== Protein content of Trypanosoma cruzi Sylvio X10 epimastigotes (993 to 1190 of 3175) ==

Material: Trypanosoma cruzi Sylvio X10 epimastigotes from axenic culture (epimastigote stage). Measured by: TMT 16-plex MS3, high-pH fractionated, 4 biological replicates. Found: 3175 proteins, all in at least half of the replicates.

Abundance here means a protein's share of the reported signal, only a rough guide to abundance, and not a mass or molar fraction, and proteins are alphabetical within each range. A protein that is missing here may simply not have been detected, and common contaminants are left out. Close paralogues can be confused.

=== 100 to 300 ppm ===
Gene,Protein
C3747_101g163,Putative kinesin-like protein
C3747_139g48,Putative 40S ribosomal protein S9
C3747_143g101,Histone H4
C3747_15g392,Putative maoC-like dehydratase
C3747_19g162,Putative mitochondrial intermediate peptidase
C3747_222g70,Cilia- and flagella-associated protein 20
C3747_23g159,Histone H2A
C3747_24g308,Kinesin motor domain-containing protein
C3747_29g225,AP-1 complex subunit gamma
C3747_2g257,Plastid-encoded RNA polymerase subunit alpha
C3747_2g43,RING-type E3 ubiquitin transferase
C3747_32g246c,Uncharacterized protein
C3747_40g154,Proteasome subunit beta
C3747_411g14,Putative retrotransposon hot spot (RHS) protein
C3747_47g117,UBX domain-containing protein
C3747_547g11,Phosphoinositide phospholipase C
C3747_55g15,Putative ras-related protein RAB5B
C3747_85g180,Putative signal recognition particle
C3747_89g172,Importin subunit alpha
C3747_9g147,Kinesin
C4B63_10g442,Peroxin-7
C4B63_112g33,Putative haloacid dehalogenase hydrolase
C4B63_11g79,Translation elongation factor KOW-like domain-containing protein
C4B63_131g51,Putative retrotransposon hot spot protein (RHS)
C4B63_13g263,Mannosyltransferase
C4B63_13g295,Putative pumilio/PUF RNA binding protein 6
C4B63_141g14,Putative retrotransposon hot spot (RHS) protein
C4B63_144g24,Putative monothiol glutaredoxin
C4B63_147g165c,Putative ribosomal protein L38
C4B63_14g155,Paraflagellar rod component
C4B63_14g218,Pentacotripeptide-repeat region of PRORP domain-containing protein
C4B63_14g560c,Large ribosomal subunit protein eL22
C4B63_175g16,Pre-mRNA-processing factor 19
C4B63_17g216,Putative DnaJ
C4B63_17g221,Aurora kinase
C4B63_18g170,non-specific serine/threonine protein kinase
C4B63_18g29,Putative phosphopantothenoylcysteine decarboxylase
C4B63_19g101,U-rich RNA-binding protein UBP-2
C4B63_19g23,Putative intraflagellar transport protein 88
C4B63_19g29,Vesicle-fusing ATPase
C4B63_19g76,Uncharacterized protein
C4B63_207g3,J domain-containing protein
C4B63_212g24,EF-hand domain-containing protein
C4B63_21g86,Glutamic acid rich protein
C4B63_22g292,Putative deoxyhypusine synthase
C4B63_23g130,fumarate hydratase
C4B63_23g209,Uncharacterized protein
C4B63_24g191,Deoxyhypusine hydroxylase
C4B63_24g304,J domain-containing protein
C4B63_25g232,Uncharacterized protein
C4B63_26g204,phosphomevalonate kinase
C4B63_28g81,Uncharacterized protein
C4B63_2g1634c,Uncharacterized protein
C4B63_2g22,Nucleoporin
C4B63_2g302,Proteasome subunit alpha type
C4B63_2g388,Protein HGH1 homolog
C4B63_2g729,Structural maintenance of chromosomes protein
C4B63_2g768,RRM domain-containing protein
C4B63_2g85,Autophagy-related protein 24
C4B63_30g231,Bifunctional dihydrofolate reductase-thymidylate synthase
C4B63_31g60,AP-3 complex subunit delta
C4B63_32g21,START domain-containing protein
C4B63_32g221,Putative Glycerophosphoryl diester phosphodiesterase family
C4B63_331g5,Hexosyltransferase
C4B63_339g7,N(6)-L-threonylcarbamoyladenine synthase
C4B63_351g27c,DUF1935 domain-containing protein
C4B63_35g116,"N-terminal region of Chorein, a TM vesicle-mediated sorter family protein"
C4B63_35g191,6-phosphogluconolactonase
C4B63_361g14,Nucleoside 2-deoxyribosyltransferase
C4B63_38g47,fructose-bisphosphatase
C4B63_3g1120,ARMET C-terminal domain-containing protein
C4B63_40g127,Uncharacterized protein
C4B63_41g208,Serine/threonine-protein phosphatase
C4B63_42g178,histidine--tRNA ligase
C4B63_431g2,Putative glutamamyl carboxypeptidase
C4B63_43g142,Putative mitochondrial structure specific endonuclease I (SSE-1)
C4B63_45g133,Putative splicing factor TSR1
C4B63_45g228,Paraflagellar rod component
C4B63_46g19,Spindle assembly abnormal 4
C4B63_47g35,Putative lysosomal alpha-mannosidase
C4B63_4g171,"Putative enoyl-CoA hydratase, mitochondrial"
C4B63_4g473,CYTH domain-containing protein
C4B63_51g96,Uncharacterized protein
C4B63_52g168,Uncharacterized protein
C4B63_52g177,Putative glutathione-S-transferase/glutaredoxin
C4B63_56g148c,Uncharacterized protein
C4B63_56g46,RNA helicase
C4B63_605g2,Putative retrotransposon hot spot (RHS) protein
C4B63_61g20,Putative vesicle transport v-SNARE protein
C4B63_69g19,Exopolyphosphatase
C4B63_6g444,Putative phosphonopyruvate decarboxylase
C4B63_78g20,Putative nucleolar RNA-binding protein
C4B63_78g39,Putative RNA-editing complex protein
C4B63_79g87,"phosphoglucomutase (alpha-D-glucose-1,6-bisphosphate-dependent)"
C4B63_7g146,Uncharacterized protein
C4B63_7g282,RNA helicase
C4B63_7g425,Putative cell differentiation protein
C4B63_84g160c,Putative paraflagellar rod component
C4B63_87g15,Putative Golgi/lysosome glycoprotein 1
C4B63_87g8,Putative glutamamyl carboxypeptidase
C4B63_8g47,Putative telomerase component
C4B63_93g62,Pentacotripeptide-repeat region of PRORP domain-containing protein
C4B63_9g244,GMP phosphodiesterase delta subunit domain-containing protein
ECC02_000357,sterol 22-desaturase
ECC02_002029,Trypanosoma Tc-38 (p38) protein domain-containing protein
ECC02_005043,Elongation of fatty acids protein
ECC02_006724,Uncharacterized protein
KATNA1,Katanin p60 ATPase-containing subunit A1
MOQ_001322,Probable eukaryotic initiation factor 4A
MOQ_006387,Rab-GAP TBC domain-containing protein
MOQ_007971,"60S ribosomal protein L2, putative"
PEPM,phosphoenolpyruvate mutase
Tc00.1047053410923.20,"Retrotransposon hot spot (RHS) protein, putative"
Tc00.1047053503453.30,"60S ribosomal protein L30, putative"
Tc00.1047053503891.100,Proteasome subunit beta
Tc00.1047053505843.24,"Succinate dehydrogenase, putative"
Tc00.1047053506235.10,Eukaryotic translation initiation factor 5B
Tc00.1047053506247.310,Cytochrome b5 heme-binding domain-containing protein
Tc00.1047053506295.160,3-methyl-2-oxobutanoate dehydrogenase (2-methylpropanoyl-transferring)
Tc00.1047053506559.470,"Ribosomal protein L35A, putative"
Tc00.1047053506563.210,"Calpain-like cysteine peptidase, putative"
Tc00.1047053507083.109,"N-terminal region of Chorein, a TM vesicle-mediated sorter family protein"
Tc00.1047053507159.30,Uncharacterized protein
Tc00.1047053508045.100,Primase C-terminal 2 domain-containing protein
Tc00.1047053508533.40,Ecotin-like protein 2
Tc00.1047053508667.49,Small nuclear ribonucleoprotein Sm D2
Tc00.1047053509157.60,"1-acyl-sn-glycerol-3-phosphate acyltransferase, putative"
Tc00.1047053509351.4,"Ribosomal protein L38, putative"
Tc00.1047053509999.70,Uncharacterized protein
Tc00.1047053510877.120,"NADPH-dependent FMN/FAD containing oxidoreductase, putative"
Tc00.1047053511181.50,"Mitochondrial processing peptidase, beta subunit, putative"
Tc00.1047053511727.140,phenylalanine--tRNA ligase
Tc00.1047053511727.160,RRM domain-containing protein
Tc52,Thiol transferase Tc52
Tcc2i18.5,Putative 40S ribosomal protein S15
TCDM_00002,Uncharacterized protein
TCDM_00258,Ubiquitin carboxyl-terminal hydrolase
TCDM_00325,Phosphatidylinositol-4-phosphate 5-kinase
TCDM_00461,Intraflagellar transport protein 140
TCDM_00683,MIF4G domain-containing protein
TCDM_00752,SUI1 domain-containing protein
TCDM_01135,Intraflagellar transport protein 122 homolog
TCDM_01149,C2 domain-containing protein
TCDM_01197,Cytochrome-c oxidase
TCDM_01271,RRM domain-containing protein
TCDM_01337,Uncharacterized protein
TCDM_01472,RING-type domain-containing protein
TCDM_01841,Transmembrane protein
TCDM_01935,Cysteine dioxygenase
TCDM_02008,ABC transporter
TCDM_02024,SUI1 domain-containing protein
TCDM_02352,RNA-binding protein
TCDM_02875,Mitochondrial RNA binding complex 1 subunit
TCDM_03024,Flagellar radial spoke protein
TCDM_03159,Growth arrest-specific protein 8 domain-containing protein
TCDM_03179,TATA-binding protein interacting (TIP20) domain-containing protein
TCDM_03448,Protein kinase domain-containing protein
TCDM_03640,CBS domain-containing protein
TCDM_03750,Cilia-and flagella-associated protein 96
TCDM_03752,Vacuolar transporter chaperone 4
TCDM_03990,Monooxygenase
TCDM_04050,Deoxyhypusine synthase
TCDM_04158,adenylate kinase
TCDM_04343,Uncharacterized protein
TCDM_04359,Uncharacterized protein
TCDM_04657,Mitochondrial processing peptidase alpha subunit
TCDM_04784,RNA helicase
TCDM_04857,Multidrug resistance protein E
TCDM_05259,Pumilio/PUF RNA binding protein 2
TCDM_05371,Signal recognition particle subunit SRP72
TCDM_05477,Adenylate kinase
TCDM_05509,Uncharacterized protein
TCDM_05635,Uncharacterized protein
TCDM_05794,Proteasome regulatory non-ATPase subunit 7
TCDM_05801,SNAP protein
TCDM_05804,Intergrin alpha chain protein
TCDM_05985,Nucleoporin
TCDM_06643,Flagellar attachment zone protein 1 conserved domain-containing protein
TCDM_06738,Regulatory subunit of protein kinase a-like protein
TCDM_06838,Uncharacterized protein
TCDM_07252,Coatomer beta subunit
TCDM_07607,Nascent polypeptide-associated complex subunit beta
TCDM_07669,Mitogen-activated protein kinase
TCDM_07774,UV excision repair protein RAD23
TCDM_07814,GRAM domain-containing protein
TCDM_07968,Calcium motive P-type ATPase
TCDM_08472,AMP-dependent synthetase/ligase domain-containing protein
TCDM_08489,Uncharacterized protein
TCDM_11729,Retrotransposon hot spot (RHS) protein
TCDM_13942,Dynein light chain
TCDM_13977,inorganic diphosphatase
TCDM_14229,DNA-directed RNA polymerase II/III subunit
TCDM_14309,Small ubiquitin protein
TCDM_14369,Ubiquitin
TCDM_14375,40S ribosomal protein S25
TCDM_14519,ADP-ribosylation factor-like protein 1
TCDM_14526,Phosphoglycerate kinase
Tcrab11,Putative GTP-binding protein RAB11